Lectin-galC1 (Galactose-specific C-type lectin, isoform A) in Drosophila melanogaster

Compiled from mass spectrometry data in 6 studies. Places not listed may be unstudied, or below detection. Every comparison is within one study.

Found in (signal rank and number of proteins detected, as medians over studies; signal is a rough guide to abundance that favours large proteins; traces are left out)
head: no. 2500 of 5300 (3 studies, 2300 to 2600)

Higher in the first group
indirect flight muscles of adult Drosophila melanogaster | salm knockdown vs wild type | 4.2× (n=2)

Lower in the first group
adult female Drosophila melanogaster at day 4 | Lsp2 RNAi vs lacZ RNAi control | 2.4× (n=6)

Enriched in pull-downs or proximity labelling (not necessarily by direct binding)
biotinylated proteins pulled down from larval hemolymph of Drosophila melanogaster expressing a biotin ligase in the fat body | Golgi Mgat2-TurboID vs cytosolic V5-TurboID | 21× (n=3)

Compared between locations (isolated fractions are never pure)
Drosophila melanogaster | jump muscle vs flight muscle | 1.8× higher (n=2)